# PA14_71840 (Outer membrane assembly lipoprotein YfiO) in Pseudomonas aeruginosa

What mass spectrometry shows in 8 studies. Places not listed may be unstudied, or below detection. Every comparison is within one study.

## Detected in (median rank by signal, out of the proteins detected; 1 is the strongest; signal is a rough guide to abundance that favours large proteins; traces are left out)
• cultured cells [rank 1100 of 2600 (7 studies, 540 to 1300)]

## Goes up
• nutrient-replete growth vs 48 h nitrogen starvation — Pseudomonas aeruginosa UCBPP-PA14 cells in MOPS minimal medium — 2.2-fold (n=4)
• 3 h vs 1 h of growth — Pseudomonas aeruginosa PA14 liquid cultures — 1.9-fold (n=4)
• 6 h vs 1 h of growth — Pseudomonas aeruginosa PA14 liquid cultures — 1.6-fold (n=4)